# General transcription factor IIIC subunit 1 (GTF3C1) in Chlorocebus sabaeus

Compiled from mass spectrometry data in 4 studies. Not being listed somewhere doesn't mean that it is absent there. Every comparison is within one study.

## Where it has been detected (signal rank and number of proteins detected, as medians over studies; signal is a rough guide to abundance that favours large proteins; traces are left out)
• Vero E6 cells [#1300 of 5100 (2 studies, 670 to 1900)]
• COS-7 cells [#1800 of 7900 (1 study)]
• Vero E6 cells (Chlorocebus sabaeus with Severe acute respiratory syndrome coronavirus 2) [#2000 of 4400 (3 studies, 520 to 2700)]